PALMD (Palmdelphin), Sus scrofa

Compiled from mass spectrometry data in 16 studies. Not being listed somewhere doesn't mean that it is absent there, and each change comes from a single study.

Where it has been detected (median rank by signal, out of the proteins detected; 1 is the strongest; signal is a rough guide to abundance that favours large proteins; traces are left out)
left ventricle; rank 570 of 5000 (1 study)
right ventricle; rank 700 of 5000 (1 study)
right atrium; rank 720 of 5200 (1 study)
left atrium; rank 780 of 5200 (1 study)
skeletal muscle; rank 310 of 780 (1 study)
heart left ventricle; rank 810 of 2400 (2 studies, 540 to 1100)
heart; rank 730 of 1700 (3 studies, 510 to 780)
pancreatic ductal organoids; rank 2500 of 8300 (1 study)
lung; rank 1900 of 4600 (1 study)
longissimus dorsi muscle; rank 2200 of 5100 (1 study)
skeletal muscle; rank 1600 of 2600 (2 studies, 1400 to 1800)
pancreas; rank 2800 of 6900 (1 study)
liver; rank 2700 of 5600 (1 study)
endometrium; rank 2700 of 5100 (1 study)
anterior pituitary cells; rank 3100 of 6400 (1 study)
lung; rank 3200 of 6100 (1 study)